**Plasmodium berghei PBANKA_0604800 eukaryotic translation initiation factor 3 subunit C, putative**

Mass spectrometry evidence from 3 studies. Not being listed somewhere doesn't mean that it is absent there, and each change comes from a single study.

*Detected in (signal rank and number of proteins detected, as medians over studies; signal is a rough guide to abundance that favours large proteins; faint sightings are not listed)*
  zygotes | no. 300 of 1200 (1 study)
  schizonts | no. 500 of 1800 (1 study)

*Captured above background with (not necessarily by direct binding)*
  mCherry-PP1c pull-down vs wild-type control pull-down — anti-RFP pull-downs from Plasmodium berghei ANKA gametocytes — 2.7-fold (n=5)
  mCherry-PP1c pull-down vs wild-type control pull-down — anti-RFP pull-downs from Plasmodium berghei ANKA schizonts — 2.7-fold (n=5)